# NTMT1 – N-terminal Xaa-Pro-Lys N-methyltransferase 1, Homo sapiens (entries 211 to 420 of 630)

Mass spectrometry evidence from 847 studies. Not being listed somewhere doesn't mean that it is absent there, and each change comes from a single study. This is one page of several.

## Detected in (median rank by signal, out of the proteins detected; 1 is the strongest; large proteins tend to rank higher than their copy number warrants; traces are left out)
• cardiac fibroblasts — #2000 of 3900 (1 study)
• WM-266-4 cells — #1600 of 2500 (1 study)
• KARPAS-45 cells — #1800 of 3400 (1 study)
• Huh7 xenograft tumor (Homo sapiens with Mus musculus) — #2100 of 4400 (1 study)
• HSB-2 cells — #1800 of 3300 (1 study)
• SCaBER cells — #2300 of 5400 (1 study)
• MKL-1 cells (Homo sapiens with Merkel cell polyomavirus) — #2000 of 3900 (1 study)
• endothelial cells — #2100 of 4300 (1 study)
• trophoblast stem cells — #2300 of 5200 (2 studies, 2100 to 2400)
• gingival fibroblasts (Homo sapiens with Human alphaherpesvirus 1) — #2300 of 5200 (1 study)
• LN-18 cells — #1500 of 2300 (1 study)
• iPSC-derived cardiomyocytes — #2600 of 6400 (4 studies, 2000 to 3400)
• kidney tubular epithelial cells — #3100 of 9200 (1 study)
• MDA-MB-231 cells — #2300 of 5000 (24 studies, middle half 1900 to 2600)
• A1847 cells — #2100 of 4400 (1 study)
• Huh-7 Lunet cells — #1700 of 2700 (1 study)
• meninges — #1800 of 3100 (1 study)
• LNCaP cells — #2600 of 6300 (5 studies, 1100 to 4400)
• Caki-1 cells — #1900 of 3400 (1 study)
• HK-2 cells — #2200 of 4600 (2 studies, 1500 to 2900)
• pancreas — #2400 of 5400 (2 studies, 1200 to 3600)
• OCI-AML3 cells — #2100 of 4300 (3 studies, 2000 to 3300)
• ovarian clear cell carcinoma cells — #2500 of 6100 (1 study)
• 786-O cells — #1500 of 2200 (1 study)
• IMR-32 cells — #1800 of 3200 (1 study)
• myotubes — #2300 of 4800 (1 study)
• iPSC-derived neurons — #2700 of 6900 (5 studies, 1300 to 3100)
• Hs 766T cells — #1700 of 2700 (1 study)
• SH-SY5Y cells — #2800 of 7300 (12 studies, middle half 2200 to 3000)
• monocytes — #1900 of 3400 (1 study)
• lentoid bodies — #3100 of 8700 (1 study)
• pancreatic islets — #2700 of 6900 (1 study)
• SNU-C5 cells (Homo sapiens with Escherichia coli) — #3100 of 9100 (1 study)
• SCC13 cells — #2200 of 4400 (1 study)
• A549 cells (Homo sapiens with Influenza A virus) — #2800 of 7100 (4 studies, 2200 to 5300)
• DKFZ-BT40 cells — #2500 of 5600 (1 study)
• Panc-1 cells — #2700 of 6600 (5 studies, 1900 to 3700)
• 2-cell embryo — #2600 of 6100 (1 study)
• MCF7-TR cells — #1900 of 3100 (1 study)
• right ventricle myocardium — #1700 of 2600 (1 study)
• A673 cells — #2600 of 5900 (2 studies, 2300 to 2900)
• LS1034 cells — #3000 of 7900 (1 study)
• iPSC-derived midbrain dopaminergic neurons — #2800 of 6800 (2 studies, 2500 to 3000)
• cardiac microtissue — #1900 of 3300 (1 study)
• AMO-1 cells — #2400 of 5300 (1 study)
• HPB-ALL cells — #1900 of 3200 (1 study)
• HGEK-16 gingival keratinocytes (Homo sapiens with Aggregatibacter aphrophilus with Aggregatibacter actinomycetemcomitans) — #1900 of 3300 (1 study)
• skin fibroblasts — #2300 of 4500 (6 studies, 1200 to 3000)
• H441 cells — #3000 of 7700 (2 studies, 2100 to 3800)
• LGG275 astrocytoma cells — #2500 of 5300 (1 study)
• SNU-387 cells — #2700 of 6300 (2 studies, 2600 to 2800)
• SNU-C5 cells — #3000 of 8000 (1 study)
• left ventricle — #2500 of 5600 (4 studies, 1900 to 3000)
• BEAS-2B cells — #2400 of 5100 (2 studies, 740 to 4100)
• Huh7 cells (Homo sapiens with Severe acute respiratory syndrome coronavirus 2) — #2600 of 5900 (2 studies, 2000 to 3200)
• urothelial tumor cells — #2100 of 3700 (1 study)
• colorectal tumor — #3400 of 10000 (1 study)
• neurons — #2600 of 5800 (1 study)
• RC-K8 cells — #3000 of 7800 (1 study)
• A549-ACE2 cells (Homo sapiens with Severe acute respiratory syndrome-related coronavirus) — #2600 of 5700 (1 study)
• carotid atherosclerotic plaque — #2300 of 4400 (1 study)
• AML cells — #2600 of 5700 (2 studies, 1900 to 3300)
• induced neurons — #2900 of 7000 (4 studies, 1700 to 4300)
• KM12SM cells — #2800 of 6700 (1 study)
• LS174T cells — #2400 of 4700 (2 studies, 1700 to 3000)
• iPSC-derived astrocytes — #2900 of 6900 (2 studies, 1900 to 3900)
• SK-OV-3 cells — #2300 of 4400 (2 studies, 2000 to 2500)
• H226 cells — #2000 of 3100 (1 study)
• iPS cells — #2300 of 4300 (3 studies, 2200 to 2300)
• KMS-34 cells — #2400 of 4700 (1 study)
• bone marrow mesenchymal progenitor cells — #2000 of 3500 (1 study)
• SUM159PT cells — #2600 of 5600 (4 studies, 1100 to 2800)
• embryonic stem cells — #3000 of 7200 (5 studies, 2700 to 5500)
• dermal microvascular endothelial cells — #2900 of 6700 (2 studies, 2100 to 3700)
• neuroepithelial stem cells — #2000 of 3200 (1 study)
• 92-1 cells — #1900 of 2900 (1 study)
• melanoma — #3000 of 7300 (3 studies, 2600 to 3900)
• P12-ICHIKAWA cells — #2000 of 3300 (1 study)
• MDA-MB-468 cells — #2800 of 6200 (4 studies, 1900 to 3700)
• primary hepatocytes — #2600 of 5400 (2 studies, 2300 to 2900)
• PNT1A cells — #2600 of 5300 (1 study)
• NALM-6 cells — #3200 of 8100 (1 study)
• 2102Ep cells — #2000 of 3200 (1 study)
• JJN-3 cells — #3300 of 8400 (1 study)
• left ventricle myocardium — #1800 of 2700 (1 study)
• interventricular septum — #2600 of 5400 (1 study)
• dermal fibroblasts — #2700 of 5900 (5 studies, 2200 to 3600)
• brain microvascular endothelial cells — #2500 of 4900 (5 studies, 2000 to 3500)
• UT-7 cells — #2700 of 5900 (1 study)
• A549 cells — #2900 of 6500 (24 studies, middle half 2100 to 3400)
• NCI-H929 cells — #3300 of 8500 (1 study)
• RPE1 cells — #2400 of 4600 (3 studies, 2100 to 2700)
• foreskin fibroblasts — #3100 of 7200 (1 study)
• CD4+ CAR-T cells — #2600 of 5100 (1 study)
• adrenal gland — #2900 of 6300 (3 studies, 2500 to 3600)
• H1975 cells — #2000 of 3000 (1 study)
• N/TERT keratinocytes — #2500 of 4700 (1 study)
• ovarian tumor — #3300 of 8100 (2 studies, 2200 to 4300)
• cardiac organoids — #2600 of 5200 (2 studies, 2600 to 2700)
• iPSC-derived cardiac cells — #3000 of 6800 (1 study)
• lung microvascular endothelial cells — #2500 of 4600 (1 study)
• GAMG cells — #3000 of 7000 (2 studies, 2600 to 3500)
• HGEK-16 gingival keratinocytes (Homo sapiens with Aggregatibacter aphrophilus) — #2100 of 3300 (1 study)
• Huh7 cells — #3100 of 7400 (8 studies, middle half 2900 to 3800)
• GP2d cells — #2900 of 6200 (1 study)
• pancreatic stellate cells — #2400 of 4200 (1 study)
• MUTZ-3 cells — #2400 of 4200 (1 study)
• kidney organoids — #2200 of 3500 (1 study)
• retinal pigment epithelium — #3100 of 7100 (1 study)
• intestinal organoid monolayers (Homo sapiens with microbial community) — #2900 of 6300 (1 study)
• MOLT-4 cells — #2800 of 5600 (2 studies, 2700 to 2800)
• MNT-1 cells — #2800 of 5800 (2 studies, 2400 to 3200)
• pancreatic cancer cell lines — #2200 of 3500 (1 study)
• midbrain organoids — #2900 of 6300 (1 study)
• OCI-AML2 cells — #2700 of 5200 (2 studies, 2600 to 2800)
• skin tumor — #3000 of 6500 (1 study)
• skull — #2100 of 3300 (1 study)
• SIG-M5 cells — #2800 of 5800 (1 study)
• gastric cancer cell lines — #3200 of 7500 (1 study)
• HGEK-16 gingival keratinocytes (Homo sapiens with Aggregatibacter actinomycetemcomitans) — #2100 of 3300 (1 study)
• PLB-985 cells — #2900 of 5900 (1 study)
• U251 cells — #2800 of 5400 (3 studies, 2300 to 4100)
• DKFZ-BT66 cells — #2800 of 5700 (1 study)
• MRC-5 cells — #2600 of 4700 (2 studies, 1900 to 3300)
• HGEK-16 gingival keratinocytes — #2100 of 3100 (1 study)
• HaCaT cells (Homo sapiens with Human alphaherpesvirus 1) — #2900 of 5800 (1 study)
• WaGa cells (Homo sapiens with Merkel cell polyomavirus) — #2400 of 4200 (1 study)
• heart — #2500 of 4300 (2 studies, 2200 to 2800)
• WM239A cells — #3200 of 7200 (1 study)
• SCC61 cells — #2200 of 3300 (1 study)
• SK-HEP-1 cells — #2300 of 3600 (1 study)
• bone marrow plasma cells — #2700 of 4900 (2 studies, 1400 to 3900)
• PeTa cells — #2300 of 3700 (1 study)
• THP-1 macrophages — #2800 of 5200 (2 studies, 2600 to 2900)
• Mono-Mac-6 cells — #3000 of 6000 (1 study)
• KM12C cells — #3200 of 6800 (1 study)
• SiHa cells (Homo sapiens with Human papillomavirus type 16) — #2400 of 3900 (1 study)
• JSQ-3 cells — #2200 of 3300 (1 study)
• C-28/I2 cells — #2400 of 3800 (1 study)
• CD4+ T cells — #3400 of 7700 (2 studies, 2000 to 4800)
• kidney — #2900 of 5400 (2 studies, 2400 to 3400)
• OCI-AML5 cells — #3000 of 5900 (1 study)
• MEL202 R625G-DEG cells — #3500 of 7900 (1 study)
• NB1 cells — #3600 of 8300 (2 studies, 2500 to 4600)
• LM2 cells — #3300 of 7100 (1 study)
• bladder cancer cell lines — #2700 of 4900 (1 study)
• iPSC-derived retinal pigment epithelium — #3400 of 7600 (1 study)
• myoblasts — #2300 of 3400 (1 study)
• umbilical vein endothelial cells — #2900 of 5400 (3 studies, 1400 to 3100)
• monocyte-derived macrophages — #3000 of 5800 (2 studies, 2900 to 3100)
• mobilized peripheral blood CD34+ cells — #3600 of 8300 (1 study)
• KGN cells — #2600 of 4200 (2 studies, 2000 to 3200)
• HL-60 cells — #3000 of 5700 (3 studies, 2600 to 3600)
• K029A cells — #3100 of 6300 (1 study)
• OPM-2 cells — #3600 of 8100 (1 study)
• HPAC cells — #3100 of 6100 (1 study)
• SD-1 cells — #3000 of 5700 (1 study)
• cortical organoids — #2800 of 4900 (2 studies, 2500 to 3000)
• cerebral organoids — #3100 of 6100 (5 studies, 2600 to 4300)
• PEER cells — #2300 of 3400 (1 study)
• MCF7 and T47D cells — #3400 of 7400 (1 study)
• iPSC-derived myoblasts — #3000 of 5700 (1 study)
• EA.hy926 cells — #3500 of 7900 (2 studies, 1800 to 5300)
• medulloblastoma — #3500 of 7700 (2 studies, 2500 to 4600)
• cancer cell lines — #3300 of 6900 (2 studies, 2400 to 4300)
• THP-1 cells — #3100 of 6100 (8 studies, middle half 2800 to 3300)
• A431 cells — #3600 of 7900 (3 studies, 2000 to 5300)
• MM6 cells — #3100 of 5900 (1 study)
• Huh7 cells (Homo sapiens with MERS coronavirus) — #3300 of 6900 (1 study)
• nasal mucosa — #2500 of 4000 (1 study)
• peripheral blood mononuclear cells — #3100 of 5900 (2 studies, 2800 to 3400)
• right atrium — #2900 of 5200 (2 studies, 2700 to 3100)
• fibroblasts — #3100 of 5700 (4 studies, 2500 to 4100)
• Ishikawa cells — #3000 of 5400 (2 studies, 2300 to 3700)
• HFFF-TERT fibroblasts (Homo sapiens with human cytomegalovirus) — #3100 of 5800 (1 study)
• A431/CCKBR cells — #2400 of 3500 (1 study)
• bone marrow mesenchymal stromal cells — #3100 of 5800 (1 study)
• oral squamous cell carcinoma — #2800 of 4600 (1 study)
• MRC-5 cells (Homo sapiens with Simian adenovirus Y25 with Severe acute respiratory syndrome coronavirus 2) — #3200 of 5900 (1 study)
• HepAD38 cells — #2700 of 4400 (1 study)
• breast tumor — #3000 of 5400 (2 studies, 1600 to 4400)
• Hep3B2.1-7 cells — #3300 of 6600 (1 study)
• NCI-H2030 cells — #3100 of 5600 (2 studies, 2700 to 3500)
• ES-2 cells — #2900 of 4800 (1 study)
• NB4 cells — #3200 of 6000 (1 study)
• breast — #3600 of 7300 (1 study)
• HEK293T cells (Homo sapiens with Severe acute respiratory syndrome coronavirus 2) — #3000 of 5200 (1 study)
• LOUCY cells — #2500 of 3600 (1 study)
• HCCLM3 cells — #3200 of 5800 (1 study)
• AGS cells — #3000 of 5300 (3 studies, 1900 to 3100)
• leukemic stem/progenitor cells — #3700 of 7800 (1 study)
• memory T cells — #3100 of 5500 (1 study)
• UM-UC-3 cells — #2700 of 4100 (2 studies, 2000 to 3400)
• temporal cortex — #3100 of 5300 (1 study)
• osteoblasts — #3600 of 7100 (1 study)
• left atrium — #3100 of 5300 (1 study)
• KG-1 cells — #3300 of 6000 (1 study)
• SET-2 cells — #3300 of 5900 (1 study)
• HPNE cells — #3000 of 4900 (1 study)
• jejunal mucosa — #3400 of 6400 (1 study)
• pluripotent stem cell-derived neurons — #2700 of 4100 (1 study)
• stem cell-derived cardiomyocyte aggregates — #2700 of 4000 (1 study)
• CD34+ hematopoietic stem/progenitor cells — #3600 of 7000 (1 study)
• Flp-In T-REx 293 cells — #4000 of 8300 (1 study)
• SW1990 cells — #3600 of 7000 (1 study)
• fibroblasts (Homo sapiens with human cytomegalovirus) — #3500 of 6600 (1 study)
• testis — #3300 of 5700 (1 study)
• KM12L4a cells — #3300 of 5600 (1 study)
• brain organoids (Homo sapiens with Oropouche virus) — #3200 of 5200 (1 study)
• 1BR3-hTERT cells — #3800 of 7400 (1 study)